== Splicing factor C9orf78 homolog (Q3TQI7) in Mus musculus ==

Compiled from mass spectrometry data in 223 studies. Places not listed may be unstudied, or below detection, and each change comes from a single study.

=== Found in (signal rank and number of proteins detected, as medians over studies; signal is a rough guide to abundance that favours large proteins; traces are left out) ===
  olfactory bulb [#910 of 3600 (1 study)]
  Th2 cells [#2000 of 7200 (2 studies, 1800 to 2200)]
  renal proximal tubule cells [#1100 of 2000 (1 study)]
  pancreatic cancer cells [#2100 of 7100 (1 study)]
  BMA3.1A7 cells [#1900 of 5500 (1 study)]
  B16-F10 cells [#2300 of 7400 (1 study)]
  immortalized bone marrow-derived macrophages [#2000 of 5700 (2 studies, 1600 to 2500)]
  microglia [#2200 of 6300 (7 studies, 1200 to 4100)]
  CD4+ T cells [#2300 of 7100 (7 studies, 2000 to 3400)]
  embryo head [#2400 of 7400 (1 study)]
  MH22a cells [#2200 of 6300 (1 study)]
  T cells [#2300 of 6800 (2 studies, 2200 to 2400)]
  round spermatids [#2300 of 7000 (1 study)]
  lymph node T cells [#2400 of 7000 (1 study)]
  cancer-associated fibroblasts [#2300 of 5500 (1 study)]
  spinal cord macrophages [#2800 of 8400 (1 study)]
  CD8+ T cells [#2500 of 6700 (12 studies, middle half 2000 to 2900)]
  spleen T cells [#1800 of 3300 (1 study)]
  testis [#2700 of 7200 (3 studies, 2600 to 5000)]
  spermatocytes [#2700 of 7000 (1 study)]
  spleen B cells [#2500 of 5900 (2 studies)]
  neural stem cells [#2600 of 6000 (2 studies, 1800 to 3300)]
  Ba/F3 cells [#2400 of 5300 (2 studies, 2100 to 2700)]
  pancreatic cancer organoids [#2400 of 5100 (1 study)]
  AML cells [#2500 of 5600 (1 study)]
  small cell lung cancer cells [#2600 of 5700 (1 study)]
  forebrain [#3000 of 7600 (1 study)]
  blood progenitor cells [#3100 of 8300 (1 study)]
  glomerulus [#2700 of 6300 (1 study)]
  NIH-3T3 cells [#2800 of 6800 (3 studies, 2800 to 3900)]
  neuroblastoma tumor [#3200 of 8200 (2 studies, 1600 to 4700)]
  naive CD8+ T cells [#2400 of 4700 (2 studies, 2000 to 2800)]
  BV-2 cells [#3000 of 7100 (2 studies, 2800 to 3100)]
  mIMCD-3 cells [#2500 of 4700 (1 study)]
  activated B cells [#3200 of 7800 (2 studies, 2700 to 3700)]
  embryonic stem cells [#2800 of 5900 (14 studies, middle half 2600 to 3300)]
  B cells [#2800 of 6000 (3 studies, 1500 to 3100)]
  femur [#2900 of 6200 (1 study)]
  embryonic fibroblasts [#3000 of 6700 (12 studies, middle half 2700 to 4500)]
  naive CD4+ T cells [#2400 of 4500 (1 study)]
  blastocyst [#2600 of 5100 (2 studies, 2600 to 2700)]
  natural killer cells [#2500 of 4600 (2 studies, 2200 to 2900)]
  neural retina [#2800 of 5300 (1 study)]
  activated CD4+ T cells [#2600 of 4600 (2 studies, 2400 to 2800)]
  mast cells [#3100 of 6600 (1 study)]
  bone marrow pro/pre-B cells [#2500 of 4200 (1 study)]
  tenocytes [#3000 of 6200 (1 study)]
  lung neutrophils [#2400 of 3800 (1 study)]
  RAW264.7 cells [#2900 of 5500 (2 studies, 2800 to 3000)]
  cortical neurons [#3300 of 7000 (2 studies, 2400 to 4200)]
  embryonic cerebral cortex [#3100 of 6200 (2 studies, 2400 to 3800)]
  liver sinusoidal endothelial cells [#3200 of 6500 (1 study)]
  preCFU-E bone marrow progenitors [#2700 of 4400 (1 study)]
  muscle stem cells [#3100 of 5800 (2 studies, 1900 to 4300)]
  thymus [#3600 of 7800 (3 studies, 2400 to 3600)]
  Hepa 1-6 cells [#3600 of 7800 (1 study)]
  spermatogonia [#3100 of 5900 (2 studies, 3000 to 3300)]
  bone marrow-derived macrophages [#3300 of 6400 (4 studies, 2600 to 4000)]
  MutuDC cells [#3300 of 6400 (1 study)]
  bone marrow neutrophils [#2700 of 4200 (1 study)]
  Hoxb8 progenitor cells [#2900 of 4800 (1 study)]
  small intestine [#3000 of 5200 (1 study)]
  J774A.1 cells [#3200 of 5900 (1 study)]
  pelvis [#3300 of 6100 (1 study)]
  IMG microglial cells [#3700 of 7700 (2 studies, 3300 to 4200)]
  CGR8 cells [#3300 of 6000 (1 study)]
  pluripotent stem cells [#3600 of 7000 (1 study)]
  lung adenocarcinoma cells [#3200 of 5500 (1 study)]
  marginal zone B cells [#3000 of 4900 (1 study)]
  splenic marginal zone B cells [#3000 of 4900 (1 study)]
  skin fibroblasts [#3200 of 5400 (1 study)]
  pancreatic islets [#4000 of 8400 (3 studies, 2200 to 4200)]
  pancreas [#3900 of 7900 (1 study)]
  forearm bone [#3500 of 6400 (1 study)]
  neocortex [#3200 of 5100 (1 study)]
  hepatoma cells [#4100 of 8600 (1 study)]
  activated splenocytes [#3100 of 5000 (1 study)]
  embryo [#3400 of 5700 (1 study)]
  bone marrow inflammatory monocytes [#3700 of 6700 (1 study)]
  cytotoxic T cells [#3700 of 6700 (4 studies, 3000 to 4000)]
  spleen [#4100 of 8100 (5 studies, 2300 to 5000)]
  liver [#3700 of 6500 (20 studies, middle half 3000 to 4500)]
  fibroblasts [#4100 of 7900 (1 study)]
  lung [#4300 of 8400 (5 studies, 3300 to 5100)]
  retina [#3200 of 4600 (6 studies, 560 to 4000)]
  cortical GFP-negative cells [#3200 of 4700 (1 study)]
  cultured microglia [#4000 of 7000 (1 study)]
  colon epithelial cells [#4000 of 7300 (2 studies, 3300 to 4800)]
  brain [#4100 of 7500 (9 studies, middle half 3700 to 5000)]
  cerebellum [#4000 of 6900 (3 studies, 3800 to 4100)]
  kidney [#4500 of 8700 (2 studies, 4400 to 4600)]
  cerebral cortex [#3900 of 6600 (3 studies, 2800 to 4000)]
  head [#3700 of 5800 (1 study)]
  primary myoblasts [#3800 of 6000 (1 study)]
  posterior presomitic mesoderm [#4200 of 7400 (1 study)]
  MIN6 cells [#4500 of 8300 (1 study)]
  thalamus [#4600 of 8800 (1 study)]
  spinal cord [#4100 of 6900 (1 study)]
  gastruloids [#3500 of 5000 (1 study)]
  C2C12 cells [#4200 of 7200 (1 study)]
  peritoneal macrophages [#4100 of 6800 (1 study)]
  mini-oocytes [#4000 of 6000 (1 study)]
  lung fibroblasts [#4400 of 7100 (1 study)]
  hematopoietic progenitor cells [#4300 of 6600 (1 study)]
  E0771 cells [#4100 of 6000 (1 study)]
  cortex [#4300 of 6700 (1 study)]
  anterior presomitic mesoderm [#4600 of 7500 (1 study)]
  intestine [#4200 of 6000 (2 studies, 3100 to 5300)]
  cardiac outflow tract [#4300 of 6200 (1 study)]
  somites [#4800 of 7500 (1 study)]
  hypothalamus [#4600 of 6700 (2 studies, 4300 to 4900)]
  hippocampus [#4900 of 7300 (2 studies, 4900 to 5000)]
  brain endothelial cells [#5000 of 7200 (1 study)]
  intestinal epithelial cells [#5000 of 7300 (1 study)]
  brown adipose tissue [#5200 of 7900 (1 study)]
  striatum [#5500 of 8800 (1 study)]
  glomeruli [#6700 of 9700 (1 study)]

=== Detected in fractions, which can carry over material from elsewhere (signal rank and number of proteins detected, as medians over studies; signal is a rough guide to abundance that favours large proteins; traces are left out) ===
  embryonic stem cells, chromatin [#1400 of 7900 (1 study)]
  pluripotent stem cells, chromatin [#1600 of 5600 (1 study)]

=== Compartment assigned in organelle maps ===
  nucleus, non-chromatin [E14TG2a cells]

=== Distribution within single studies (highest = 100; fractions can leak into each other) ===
  blastocyst 100, 8-cell embryo 32
  microglia 100, BV-2 cells 20, cultured microglia 8
  small intestine 100, kidney 87, liver 84, brain 64, down to lung 45

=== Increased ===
  cultured mouse cells with mutant ZNG1 vs cultured mouse cells with wild-type ZNG1; ZNG1 mutant vs wild type, both with Beng50: 3.4x (n=4)
  immortalized mouse macrophages with CRISPR MARCKS knockout; LPS (6 h) vs untreated, in MARCKS knockout cells: 3x (n=3)
  immortalized mouse macrophages with CRISPR MARCKS knockout; LPS (24 h) vs untreated, in MARCKS knockout cells: 3.2x (n=3)
  intestinal epithelial cells isolated from the colon of mice; wild-type Citrobacter rodentium infection vs uninfected: 1.3x (n=2)
  right ventricle of mice; Pkp2 conditional knockout vs control: 1.3x (n=5)

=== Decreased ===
  splenic CD23+ B cells from mice, purified and stimulated in vitro; TLR9 ligand added vs none, in wild-type B cells stimulated with anti-IgM and anti-CD40: 1.4x (n=4)
  splenic CD23+ B cells from mice, purified and stimulated in vitro; TLR9 ligand added vs none, in Rock1 knockout B cells stimulated with anti-IgM and anti-CD40: 1.4x (n=4)
  membrane fraction of bone marrow cells from INR leukemic mice co-cultured with bone marrow endothelial cells; Compound 27 Elovl1 inhibitor (7 days) vs vehicle: 1.9x (n=3)
  primary cortical neurons cultured from E16.5 C57BL/6 mouse embryos; NMDA-induced chemical LTD vs untreated: 1.6x (n=4)
  mouse embryonic fibroblasts and early iPSC colonies during reprogramming with Yamanaka factors; CYLD-deficient vs wild-type, day 3 of reprogramming: 2.9x (n=3)
  mouse embryonic fibroblasts and early iPSC colonies during reprogramming with Yamanaka factors; CYLD-deficient vs wild-type, day 4 of reprogramming: 2.1x (n=3)
  oocytes isolated from mouse ovaries; postnatal day 5 vs day 2: 1.6x (n=6)
  primary hepatocytes isolated from liver of adult male C57BL/6NTac mice and 2D-cultured vs liver of adult male C57BL/6NTac mice; 24 h 2D culture of primary hepatocytes vs whole liver: 2.6x (n=8)

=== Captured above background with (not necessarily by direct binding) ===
  biotin-phenol proximity-labeled streptavidin pull-downs from AAV-infected primary mouse cortical neurons; APEX2-CDK3 proximity labeling vs control AAV: quantified only in APEX2-CDK3 (n=3)

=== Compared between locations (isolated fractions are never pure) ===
  Mus musculus nuclear extract; kidney vs liver, ZT4: 1.5x higher (n=3)
  Mus musculus nuclear extract; kidney vs liver, ZT7: 1.7x higher (n=3)
  Mus musculus; Lgr5-high cells vs Lgr5-low cells: 3x higher (n=12)

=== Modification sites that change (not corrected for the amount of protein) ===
  S15 phosphorylation (Q3TQI7): quiescent primary lung fibroblasts from mice, grown to confluence in culture; 450 mOsm/l medium vs 350 mOsm/l control, both at 37 °C: 1.6x higher (n=2)
  S24 phosphorylation (Q3TQI7): quiescent primary lung fibroblasts from mice, grown to confluence in culture; 450 mOsm/l medium vs 350 mOsm/l control, both at 37 °C: 1.6x higher (n=2)
  S261 phosphorylation (Q3TQI7): liver of adult male fasted mice with inducible hepatocyte-specific Lkb1 deletion or Cre-negative Lkb1 flox littermate controls; hepatocyte Lkb1 knockout vs wild type, fasted: quantified only in WT fasted (n=4)
  S261 phosphorylation (Q3TQI7): quiescent primary lung fibroblasts from mice, grown to confluence in culture; 450 mOsm/l medium vs 350 mOsm/l control, both at 37 °C: 1.4x higher (n=2)
  Y277 phosphotyrosine (Q3TQI7): mouse NMuMG mammary epithelial cells stably expressing the indicated construct; Fgfr2 lacking exon 18 vs full-length Fgfr2: 2.5x lower (n=3)